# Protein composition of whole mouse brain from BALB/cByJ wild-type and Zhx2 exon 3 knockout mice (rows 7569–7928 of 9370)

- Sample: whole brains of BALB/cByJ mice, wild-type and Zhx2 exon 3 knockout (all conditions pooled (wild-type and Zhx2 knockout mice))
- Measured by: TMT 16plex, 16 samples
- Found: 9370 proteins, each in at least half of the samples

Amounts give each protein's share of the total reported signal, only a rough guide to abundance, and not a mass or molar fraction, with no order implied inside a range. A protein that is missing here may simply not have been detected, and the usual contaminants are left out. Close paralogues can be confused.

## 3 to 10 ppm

| gene | protein id | name |
| --- | --- | --- |
| A2m | Q6GQT1 | Alpha-2-macroglobulin-P |
| Abcg4 | Q91WA9 | ATP-binding cassette subfamily G member 4 |
| Abhd2 | Q9QXM0 | Monoacylglycerol lipase ABHD2 |
| Acacb | E9Q4Z2 | Acetyl-CoA carboxylase 2 |
| Accs | A2AIG8 | 1-aminocyclopropane-1-carboxylate synthase-like protein 1 |
| Acsm5 | Q8BGA8 | Acyl-coenzyme A synthetase ACSM5, mitochondrial |
| Actbl2 | Q8BFZ3 | Beta-actin-like protein 2 |
| Actmap | J3QPC3 | Actin maturation protease |
| Actr5 | Q80US4 | Actin-related protein 5 |
| Adam9 | Q61072 | Disintegrin and metalloproteinase domain-containing protein 9 |
| Adh1 | P00329 | Alcohol dehydrogenase 1 |
| Adipor1 | Q91VH1 | Adiponectin receptor protein 1 |
| Adra1b | P97717 | Alpha-1B adrenergic receptor |
| Afap1l1 | Q8BZI0 | Actin filament-associated protein 1-like 1 |
| Afm | O89020 | Afamin |
| Ahsp | Q9CY02 | Alpha-hemoglobin-stabilizing protein |
| Aif1l | Q9EQX4 | Allograft inflammatory factor 1-like |
| Aldh16a1 | Q571I9 | Aldehyde dehydrogenase family 16 member A1 |
| Alg9 | Q8VDI9 | Alpha-1,2-mannosyltransferase ALG9 |
| Alkbh1 | P0CB42 | Nucleic acid dioxygenase ALKBH1 |
| Alkbh7 | Q9D6Z0 | Alpha-ketoglutarate-dependent dioxygenase alkB homolog 7, mitochondrial |
| Amn1 | B8JKV0 | Protein AMN1 homolog |
| Amotl2 | Q8K371 | Angiomotin-like protein 2 |
| Anapc10 | Q8K2H6 | Anaphase-promoting complex subunit 10 |
| Ankfn1 | A0A571BF63 | Ankyrin-repeat and fibronectin type III domain-containing 1 |
| Ankzf1 | Q80UU1 | tRNA endonuclease ANKZF1 |
| Ano1 | Q8BHY3 | Anoctamin-1 |
| Apba3 | O88888 | Amyloid-beta A4 precursor protein-binding family A member 3 |
| Apoh | Q01339 | Beta-2-glycoprotein 1 |
| Aptx | Q7TQC5 | Aprataxin |
| Arfrp1 | Q8BXL7 | ADP-ribosylation factor-related protein 1 |
| Arhgef25 | Q9CWR0 | Rho guanine nucleotide exchange factor 25 |
| Armcx1 | Q9CX83 | Armadillo repeat-containing X-linked protein 1 |
| Arsg | Q3TYD4 | Arylsulfatase G |
| Asah2 | Q9JHE3 | Neutral ceramidase |
| Asic2 | Q925H0 | Acid-sensing ion channel 2 |
| Atp6v0a2 | P15920 | V-type proton ATPase 116 kDa subunit a 2 |
| Avp | P35455 | Vasopressin-neurophysin 2-copeptin |
| B4gat1 | Q8BWP8 | Beta-1,4-glucuronyltransferase 1 |
| Bacc1 | Q9DCT6 | BPTF-associated chromatin complex component 1 |
| Bend6 | Q6PFX2 | BEN domain-containing protein 6 |
| Bet1 | O35623 | BET1 homolog |
| Bmal1 | Q9WTL8 | Basic helix-loop-helix ARNT-like protein 1 |
| Ca11 | O70354 | Carbonic anhydrase-related protein 11 |
| Ca13 | Q9D6N1 | Carbonic anhydrase 13 |
| Caly | Q9DCA7 | Neuron-specific vesicular protein calcyon |
| Ccdc120 | A2AEV7 | Coiled-coil domain-containing protein 120 |
| Ccdc181 | Q80ZU5 | Coiled-coil domain-containing protein 181 |
| Ccnh | Q61458 | Cyclin-H |
| Cd109 | Q8R422 | CD109 antigen |
| Cdc123 | Q8CII2 | Translation initiation factor eIF2 assembly protein |
| Cdc42bpg | Q80UW5 | Serine/threonine-protein kinase MRCK gamma |
| Cdh20 | Q9Z0M3 | Cadherin-20 |
| Cdkn2aipnl | Q9D211 | CDKN2AIP N-terminal-like protein |
| Cdyl | Q9WTK2 | Chromodomain Y-like protein |
| Cep68 | Q8C0D9 | Centrosomal protein of 68 kDa |
| Cfap210 | A0JLY1 | Cilia- and flagella- associated protein 210 |
| Cfap410 | Q8C6G1 | Cilia- and flagella-associated protein 410 |
| Cfap74 | Q3UY96 | Cilia- and flagella-associated protein 74 |
| Chd9 | Q8BYH8 | Chromodomain-helicase-DNA-binding protein 9 |
| Chml | Q9QZD5 | Rab proteins geranylgeranyltransferase component A 2 |
| Chrnb2 | Q9ERK7 | Neuronal acetylcholine receptor subunit beta-2 |
| Clec3b | P43025 | Tetranectin |
| Cma1 | P21844 | Chymase |
| Cmss1 | Q9CZT6 | Protein CMSS1 |
| Col25a1 | Q99MQ5 | Collagen alpha-1(XXV) chain |
| Col4a2 | P08122 | Collagen alpha-2(IV) chain |
| Col5a1/Col11a1 | O88207 | Collagen alpha-1(V) chain |
| Cpn1 | Q9JJN5 | Carboxypeptidase N catalytic chain |
| Creg1 | O88668 | Protein CREG1 |
| Creg2 | Q8BGC9 | Protein CREG2 |
| Cript | O70333 | Cysteine-rich PDZ-binding protein |
| Cryaa | P24622 | Alpha-crystallin A chain |
| Csrp2 | P97314 | Cysteine and glycine-rich protein 2 |
| Ctso | Q8BM88 | Cathepsin O |
| Ctu1 | Q99J10 | Cytoplasmic tRNA 2-thiolation protein 1 |
| Cwf19l2 | Q8BG79 | CWF19-like protein 2 |
| Cyp4f14 | Q9EP75 | Leukotriene-B4 omega-hydroxylase 3 |
| Dapk2 | Q8VDF3 | Death-associated protein kinase 2 |
| Dcun1d5 | Q9CXV9 | DCN1-like protein 5 |
| Ddx39a | Q8VDW0 | ATP-dependent RNA helicase DDX39A |
| Ddx52 | Q8K301 | Probable ATP-dependent RNA helicase DDX52 |
| Def8 | Q99J78 | Differentially expressed in FDCP 8 |
| Desi1 | Q9CQT7 | Desumoylating isopeptidase 1 |
| Dnaaf9 | Q7TT23 | Dynein axonemal assembly factor 9 |
| Dnajc18 | Q9CZJ9 | DnaJ homolog subfamily C member 18 |
| Dnajc21 | E9Q8D0 | DnaJ homolog subfamily C member 21 |
| Dnal4 | Q9DCM4 | Dynein axonemal light chain 4 |
| Dock8 | Q8C147 | Dedicator of cytokinesis protein 8 |
| Dok5 | Q91ZM9 | Docking protein 5 |
| Dok7 | Q18PE0 | Protein Dok-7 |
| Dpf1 | Q9QX66 | Zinc finger protein neuro-d4 |
| Dpyd | Q8CHR6 | Dihydropyrimidine dehydrogenase [NADP(+)] |
| Drosha | Q5HZJ0 | Ribonuclease 3 |
| Dusp22 | Q99N11 | Dual specificity protein phosphatase 22 |
| Dut | Q9CQ43 | Deoxyuridine 5'-triphosphate nucleotidohydrolase |
| Ebf1/Ebf3/Ebf4/… | Q07802 | Transcription factor COE1 |
| Ebp | P70245 | 3-beta-hydroxysteroid-Delta(8),Delta(7)-isomerase |
| Efcab2 | Q9CQ46 | Dynein regulatory complex protein 8 |
| Egr3 | P43300 | Early growth response protein 3 |
| Elapor1 | A2AFS3 | Endosome/lysosome-associated apoptosis and autophagy regulator 1 |
| Elk1 | P41969 | ETS domain-containing protein Elk-1 |
| Elovl5 | Q8BHI7 | Very long chain fatty acid elongase 5 |
| Epb41l4b | Q9JMC8 | Band 4.1-like protein 4B |
| Epha10 | Q8BYG9 | Ephrin type-A receptor 10 |
| Epn3 | Q91W69 | Epsin-3 |
| Espn | Q9ET47 | Espin |
| Etv1/Etv4/Etv5 | P41164 | ETS translocation variant 1 |
| Exosc4 | Q921I9 | Exosome complex component RRP41 |
| Extl1 | Q9JKV7 | Exostosin-like 1 |
| F10 | O88947 | Coagulation factor X |
| Fam131a | Q8BWU3 | Protein FAM131A |
| Fbh1 | Q8K2I9 | F-box DNA helicase 1 |
| Fibcd1 | A2AV25 | Fibrinogen C domain-containing protein 1 |
| Flywch2 | Q9CQE9 | FLYWCH family member 2 |
| Frzb | P97401 | Secreted frizzled-related protein 3 |
| Fstl1 | Q62356 | Follistatin-related protein 1 |
| Galnt18 | Q8K1B9 | Polypeptide N-acetylgalactosaminyltransferase 18 |
| Garem2 | Q6PAJ3 | GRB2-associated and regulator of MAPK protein 2 |
| Gch1 | Q05915 | GTP cyclohydrolase 1 |
| Ggh | Q9Z0L8 | Gamma-glutamyl hydrolase |
| Gid4 | Q9CPY6 | Glucose-induced degradation protein 4 homolog |
| Gon4l | Q9DB00 | GON-4-like protein |
| Grwd1 | Q810D6 | Glutamate-rich WD repeat-containing protein 1 |
| Gsdmd | Q9D8T2 | Gasdermin-D |
| Gskip | Q8BGR8 | GSK3B-interacting protein |
| Gstm4 | Q8R5I6 | Glutathione S-transferase Mu 4 |
| Gstt2 | Q61133 | Glutathione S-transferase theta-2 |
| H6pd | Q8CFX1 | GDH/6PGL endoplasmic bifunctional protein |
| Herpud2 | Q9JJC9 | Homocysteine-responsive endoplasmic reticulum-resident ubiquitin-like domain member 2 protein |
| Hoga1 | Q9DCU9 | 4-hydroxy-2-oxoglutarate aldolase, mitochondrial |
| Icam1 | P13597 | Intercellular adhesion molecule 1 |
| Icam2 | P35330 | Intercellular adhesion molecule 2 |
| Icmt | Q9EQK7 | Protein-S-isoprenylcysteine O-methyltransferase |
| Iffo1/Iffo2 | Q8BXL9 | Non-homologous end joining factor IFFO1 |
| Ift43 | Q9DA69 | Intraflagellar transport protein 43 homolog |
| Igfbp4 | P47879 | Insulin-like growth factor-binding protein 4 |
| Igfbp7 | Q61581 | Insulin-like growth factor-binding protein 7 |
| Immp2l | Q8BPT6 | Mitochondrial inner membrane protease subunit 2 |
| Inip | Q3TXT3 | SOSS complex subunit C |
| Insyn1 | Q8CD60 | Inhibitory synaptic factor 1 |
| Ints5 | Q8CHT3 | Integrator complex subunit 5 |
| Isg20l2 | Q3U1G5 | Interferon-stimulated 20 kDa exonuclease-like 2 |
| Itgb4 | A2A863 | Integrin beta-4 |
| Jade2 | Q6ZQF7 | E3 ubiquitin-protein ligase Jade-2 |
| Kcne5 | Q9QZ26 | Potassium voltage-gated channel subfamily E regulatory beta subunit 5 |
| Kcnh2 | O35219 | Voltage-gated inwardly rectifying potassium channel KCNH2 |
| Kcnh3 | Q9WVJ0 | Voltage-gated inwardly rectifying potassium channel KCNH3 |
| Kcnj13 | P86046 | Inward rectifier potassium channel 13 |
| Kcnj9 | P48543 | G protein-activated inward rectifier potassium channel 3 |
| Kctd15 | Q8K0E1 | BTB/POZ domain-containing protein KCTD15 |
| Kdm5b | Q80Y84 | Lysine-specific demethylase 5B |
| Klhdc9 | Q3USL1 | Kelch domain-containing protein 9 |
| Klhl29 | Q80T74 | Kelch-like protein 29 |
| L3mbtl3 | Q8BLB7 | Lethal(3)malignant brain tumor-like protein 3 |
| Lama3 | Q61789 | Laminin subunit alpha-3 |
| Lats1 | Q8BYR2 | Serine/threonine-protein kinase LATS1 |
| Lhfpl2 | Q8BGA2 | LHFPL tetraspan subfamily member 2 protein |
| Lire1 | P11260 | LINE-1 retrotransposable element ORF1 protein |
| Llgl2 | Q3TJ91 | LLGL scribble cell polarity complex component 2 |
| Llph | Q9D945 | Protein LLP homolog |
| Lmo3/Lmo1 | Q8BZL8 | LIM domain only protein 3 |
| Lratd1 | Q9D650 | Protein LRATD1 |
| Lrrc4 | Q99PH1 | Leucine-rich repeat-containing protein 4 |
| LRWD1 | Q8BUI3 | Leucine-rich repeat and WD repeat-containing protein 1 |
| Lyrm2 | Q8R033 | LYR motif-containing protein 2 |
| Macir | Q8VEB3 | Macrophage immunometabolism regulator |
| Manea | Q6NXH2 | Glycoprotein endo-alpha-1,2-mannosidase |
| Mapk11 | Q9WUI1 | Mitogen-activated protein kinase 11 |
| Mast2 | Q60592 | Microtubule-associated serine/threonine-protein kinase 2 |
| Mcpt4 | P21812 | Mast cell protease 4 |
| Med22 | Q62276 | Mediator of RNA polymerase II transcription subunit 22 |
| Med6 | Q921D4 | Mediator of RNA polymerase II transcription subunit 6 |
| Megf10 | Q6DIB5 | Multiple epidermal growth factor-like domains protein 10 |
| Mlf1 | Q9QWV4 | Myeloid leukemia factor 1 |
| Mllt3 | A2AM29 | Protein AF-9 |
| Mnt | O08789 | Max-binding protein MNT |
| Moap1/Pnma5 | Q9ERH6 | Modulator of apoptosis 1 |
| Morf4l2 | Q9R0Q4 | Mortality factor 4-like protein 2 |
| Mospd1 | Q8VEL0 | Motile sperm domain-containing protein 1 |
| Mospd3 | Q8BGG6 | Motile sperm domain-containing protein 3 |
| Mpv17 | P19258 | Mitochondrial inner membrane protein Mpv17 |
| Mrpl57 | Q9CQF8 | Large ribosomal subunit protein mL63 |
| Mthfd2 | P18155 | Bifunctional methylenetetrahydrofolate dehydrogenase/cyclohydrolase, mitochondrial |
| Mybpc2 | Q5XKE0 | Myosin-binding protein C, fast-type |
| Myh7b | A2AQP0 | Myosin-7B |
| Myoc | O70624 | Myocilin |
| Naf1 | Q3UMQ8 | H/ACA ribonucleoprotein complex non-core subunit NAF1 |
| Ncoa3 | O09000 | Nuclear receptor coactivator 3 |
| Ncoa6 | Q9JL19 | Nuclear receptor coactivator 6 |
| Nek3 | Q9R0A5 | Serine/threonine-protein kinase Nek3 |
| Neu3 | Q9JMH7 | Sialidase-3 |
| Nhlrc3 | Q8CCH2 | NHL repeat-containing protein 3 |
| Nle1 | Q8VEJ4 | Notchless protein homolog 1 |
| Noc4l | Q8BHY2 | Nucleolar complex protein 4 homolog |
| Nol6 | Q8R5K4 | Nucleolar protein 6 |
| Nprl3 | Q8VIJ8 | GATOR1 complex protein NPRL3 |
| Nr2f6 | P43136 | Nuclear receptor subfamily 2 group F member 6 |
| Nsmce2 | Q91VT1 | E3 SUMO-protein ligase NSE2 |
| Nsun6 | Q7TS68 | tRNA (cytosine(72)-C(5))-methyltransferase NSUN6 |
| Nts | Q9D3P9 | Neurotensin/neuromedin N |
| Nxph1 | Q61200 | Neurexophilin-1 |
| Ocln | Q61146 | Occludin |
| Ofd1 | Q80Z25 | Centriole and centriolar satellite protein OFD1 |
| Ogn | Q62000 | Mimecan |
| Olfml3 | Q8BK62 | Olfactomedin-like protein 3 |
| Orc3 | Q9JK30 | Origin recognition complex subunit 3 |
| P01757 | P01757 | Ig heavy chain V region J558 |
| P0C913 | P0C913 | Overexpressed in colon carcinoma 1 protein homolog |
| Pard3b | Q9CSB4 | Partitioning defective 3 homolog B |
| Pard6g | Q9JK84 | Partitioning defective 6 homolog gamma |
| Parp12 | Q8BZ20 | Protein mono-ADP-ribosyltransferase PARP12 |
| Parp2 | O88554 | Poly [ADP-ribose] polymerase 2 |
| Pde3a | Q9Z0X4 | cGMP-inhibited 3',5'-cyclic phosphodiesterase 3A |
| Pecr | Q99MZ7 | Peroxisomal trans-2-enoyl-CoA reductase |
| Pex12 | Q8VC48 | Peroxisome assembly protein 12 |
| Pex13 | Q9D0K1 | Peroxisomal membrane protein PEX13 |
| Pf4 | Q9Z126 | Platelet factor 4 |
| Phc1 | Q64028 | Polyhomeotic-like protein 1 |
| Pign | Q9R1S3 | GPI ethanolamine phosphate transferase 1 |
| Pik3ip1 | Q7TMJ8 | Phosphoinositide-3-kinase-interacting protein 1 |
| Pik3r3 | Q64143 | Phosphatidylinositol 3-kinase regulatory subunit gamma |
| Pkig | O70139 | cAMP-dependent protein kinase inhibitor gamma |
| Pkp3 | Q9QY23 | Plakophilin-3 |
| Plat | P11214 | Tissue-type plasminogen activator |
| Plch1 | Q4KWH5 | 1-phosphatidylinositol 4,5-bisphosphate phosphodiesterase eta-1 |
| Plpp1 | Q61469 | Phospholipid phosphatase 1 |
| Pnma2 | Q8BHK0 | Paraneoplastic antigen Ma2 homolog |
| Poc5 | Q9DBS8 | Centrosomal protein POC5 |
| Poglut2 | Q9JHP7 | Protein O-glucosyltransferase 2 |
| Pole3 | Q9JKP7 | DNA polymerase epsilon subunit 3 |
| Poll | Q9QXE2 | DNA polymerase lambda |
| Polr1d | P97304 | DNA-directed RNA polymerases I and III subunit RPAC2 |
| Pomk | Q3TUA9 | Protein O-mannose kinase |
| Pop7 | Q9DCH2 | Ribonuclease P protein subunit p20 |
| Postn | Q62009 | Periostin |
| Ppt2 | O35448 | Lysosomal thioesterase PPT2 |
| Prdm8 | Q8BZ97 | PR domain zinc finger protein 8 |
| Prkcq | Q02111 | Protein kinase C theta type |
| Prr3 | Q811B5 | Proline-rich protein 3 |
| Ptges | Q9JM51 | Prostaglandin E synthase |
| Pusl1 | A2ADA5 | tRNA pseudouridine synthase-like 1 |
| Q8BGC1 | Q8BGC1 | UPF0489 protein C5orf22 homolog |
| Q8BGK9 | Q8BGK9 | Uncharacterized protein C3orf18 homolog |
| Q8BZJ8 | Q8BZJ8 | Uncharacterized protein C8orf34 homolog |
| Q9CQ90 | Q9CQ90 | Uncharacterized protein C9orf85 homolog |
| Q9D937 | Q9D937 | Uncharacterized protein C11orf98 homolog |
| Rab13 | Q9DD03 | Ras-related protein Rab-13 |
| Rab40c | Q8VHQ4 | Ras-related protein Rab-40C |
| Rb1 | P13405 | Retinoblastoma-associated protein |
| Rbm34 | Q8C5L7 | RNA-binding protein 34 |
| Rbpj | P31266 | Recombining binding protein suppressor of hairless |
| Rcbtb1 | Q6NXM2 | RCC1 and BTB domain-containing protein 1 |
| Rcc1l | Q9CYF5 | RCC1-like G exchanging factor-like protein |
| Relt | Q8BX43 | Tumor necrosis factor receptor superfamily member 19L |
| Rfc3 | Q8R323 | Replication factor C subunit 3 |
| Rfx5 | Q9JL61 | DNA-binding protein Rfx5 |
| Rgma | Q6PCX7 | Repulsive guidance molecule A |
| Rgmb | Q7TQ33 | Repulsive guidance molecule B |
| Ric1 | Q69ZJ7 | Guanine nucleotide exchange factor subunit RIC1 |
| Riok1 | Q922Q2 | Serine/threonine-protein kinase RIO1 |
| Rnaseh2c | Q9CQ18 | Ribonuclease H2 subunit C |
| Rnf11 | Q9QYK7 | RING finger protein 11 |
| Rnf121 | Q8R1Z9 | E3 ubiquitin ligase Rnf121 |
| Rnls | A7RDN6 | Renalase |
| Rpp21 | Q8R040 | Ribonuclease P protein subunit p21 |
| Rrp15 | Q9CYX7 | RRP15-like protein |
| Rrp1b | Q91YK2 | Ribosomal RNA processing protein 1 homolog B |
| Rundc1 | Q0VDN7 | RUN domain-containing protein 1 |
| Samd1 | D3YXK1 | Sterile alpha motif domain-containing protein 1 |
| Sap30l | Q5SQF8 | Histone deacetylase complex subunit SAP30L |
| Sc5d | O88822 | Lathosterol oxidase |
| Scap | Q6GQT6 | Sterol regulatory element-binding protein cleavage-activating protein |
| Scyl3 | Q9DBQ7 | Protein-associating with the carboxyl-terminal domain of ezrin |
| Sdk1 | Q3UH53 | Protein sidekick-1 |
| Selenoh | Q3UQA7 | Selenoprotein H |
| Sema3e | P70275 | Semaphorin-3E |
| Sema4g | Q9WUH7 | Semaphorin-4G |
| Sema5a | Q62217 | Semaphorin-5A |
| Serinc3 | Q9QZI9 | Serine incorporator 3 |
| Serpina1d | Q00897 | Alpha-1-antitrypsin 1-4 |
| Setd1b | Q8CFT2 | Histone-lysine N-methyltransferase SETD1B |
| Sfxn2 | Q925N2 | Sideroflexin-2 |
| Sharpin | Q91WA6 | Sharpin |
| Shh/Ihh | Q62226 | Sonic hedgehog protein |
| Shq1 | Q7TMX5 | Protein SHQ1 homolog |
| Sik2 | Q8CFH6 | Serine/threonine-protein kinase SIK2 |
| Slc27a3 | O88561 | Long-chain fatty acid transport protein 3 |
| Slc29a1 | Q9JIM1 | Equilibrative nucleoside transporter 1 |
| Slc2a6 | Q3UDF0 | Solute carrier family 2, facilitated glucose transporter member 6 |
| Slc30a10 | Q3UVU3 | Calcium/manganese antiporter SLC30A10 |
| Slc9a9 | Q8BZ00 | Sodium/hydrogen exchanger 9 |
| Smad3 | Q8BUN5 | Mothers against decapentaplegic homolog 3 |
| Smad5 | P97454 | Mothers against decapentaplegic homolog 5 |
| Smc2 | Q8CG48 | Structural maintenance of chromosomes protein 2 |
| Smpdl3a | P70158 | Cyclic GMP-AMP phosphodiesterase SMPDL3A |
| Soat1 | Q61263 | Sterol O-acyltransferase 1 |
| Sppl2b | Q3TD49 | Signal peptide peptidase-like 2B |
| Spred3 | Q6P6N5 | Sprouty-related, EVH1 domain-containing protein 3 |
| Srxn1 | Q9D975 | Sulfiredoxin-1 |
| Szrd1 | Q6NXN1 | SUZ RNA-binding domain-containing |
| Taf7 | Q9R1C0 | Transcription initiation factor TFIID subunit 7 |
| Tax1bp3 | Q9DBG9 | Tax1-binding protein 3 |
| Tbc1d30 | Q69ZT9 | TBC1 domain family member 30 |
| Tbkbp1 | A2A9T0 | TANK-binding kinase 1-binding protein 1 |
| Tent4b | Q68ED3 | Terminal nucleotidyltransferase 4B |
| Tfb1m | Q8JZM0 | Dimethyladenosine transferase 1, mitochondrial |
| Tfb2m | Q3TL26 | Dimethyladenosine transferase 2, mitochondrial |
| Tmem168 | Q91VX9 | Transmembrane protein 168 |
| Tmem176b | Q9R1Q6 | Transmembrane protein 176B |
| Tmem230 | Q8CIB6 | Transmembrane protein 230 |
| Tmem237 | Q3V0J1 | Transmembrane protein 237 |
| Tmem242 | Q8VCR3 | Transmembrane protein 242 |
| Tmem41a | Q9D8U2 | Transmembrane protein 41A |
| Tmem41b | Q8K1A5 | Transmembrane protein 41B |
| Tmem87b | Q8BKU8 | Transmembrane protein 87B |
| Tmprss5 | Q9ER04 | Transmembrane protease serine 5 |
| Tmtc1 | Q3UV71 | Protein O-mannosyl-transferase TMTC1 |
| Tmtc4 | Q8BG19 | Protein O-mannosyl-transferase TMTC4 |
| Tnfaip3 | Q60769 | Tumor necrosis factor alpha-induced protein 3 |
| Tnnt3 | Q9QZ47 | Troponin T, fast skeletal muscle |
| Tnrc6a | Q3UHK8 | Trinucleotide repeat-containing gene 6A protein |
| Tomm20 | Q9DCC8 | Mitochondrial import receptor subunit TOM20 homolog |
| Tradd | Q3U0V2 | Tumor necrosis factor receptor type 1-associated DEATH domain protein |
| Trerf1 | Q8BXJ2 | Transcriptional-regulating factor 1 |
| Trim24 | Q64127 | Transcription intermediary factor 1-alpha |
| Trit1 | Q80UN9 | tRNA dimethylallyltransferase |
| Trpm2 | Q91YD4 | Transient receptor potential cation channel subfamily M member 2 |
| Tspan7 | Q62283 | Tetraspanin-7 |
| Ttc17 | E9PVB5 | Tetratricopeptide repeat protein 17 |
| Ttpa | Q8BWP5 | Alpha-tocopherol transfer protein |
| Tunar | A0A1B0GQX2 | Protein TUNAR |
| Txndc11 | Q8K2W3 | Thioredoxin domain-containing protein 11 |
| Tyk2 | Q9R117 | Non-receptor tyrosine-protein kinase TYK2 |
| Tyw3 | Q8BSA9 | tRNA wybutosine-synthesizing protein 3 homolog |
| Ube2j2 | Q6P073 | Ubiquitin-conjugating enzyme E2 J2 |
| Unc5d | Q8K1S2 | Netrin receptor UNC5D |
| Urb1 | Q571H0 | Nucleolar pre-ribosomal-associated protein 1 |
| Usp2 | O88623 | Ubiquitin carboxyl-terminal hydrolase 2 |
| Usp6nl | Q80XC3 | USP6 N-terminal-like protein |
| Vav2 | Q60992 | Guanine nucleotide exchange factor VAV2 |
| Vstm2a | Q8R0A6 | V-set and transmembrane domain-containing protein 2A |
| Wdr4 | Q9EP82 | tRNA (guanine-N(7)-)-methyltransferase non-catalytic subunit WDR4 |
| Wdr55 | Q9CX97 | WD repeat-containing protein 55 |
| Ybx3 | Q9JKB3 | Y-box-binding protein 3 |
| Zbtb14 | Q08376 | Zinc finger and BTB domain-containing protein 14 |
| Zbtb17 | Q60821 | Zinc finger and BTB domain-containing protein 17 |
| Zbtb33 | Q8BN78 | Transcriptional regulator Kaiso |
| Zfand6 | Q9DCH6 | AN1-type zinc finger protein 6 |
| Zfhx3 | Q61329 | Zinc finger homeobox protein 3 |
| Zfpm1 | O35615 | Zinc finger protein ZFPM1 |
| Zfx | P17012 | Zinc finger X-chromosomal protein |
| Zfyve27 | Q3TXX3 | Protrudin |
| Zhx2 | Q8C0C0 | Zinc fingers and homeoboxes protein 2 |
| Znf629 | Q6A085 | Zinc finger protein 629 |
| Znf668 | Q8K2R5 | Zinc finger protein 668 |
| Znf706 | Q9D115 | Zinc finger protein 706 |
| Znf771 | Q8BJ90 | Zinc finger protein 771 |
| Znf787 | Q8BIF9 | Zinc finger protein 787 |
| Znhit2 | Q9QY66 | Zinc finger HIT domain-containing protein 2 |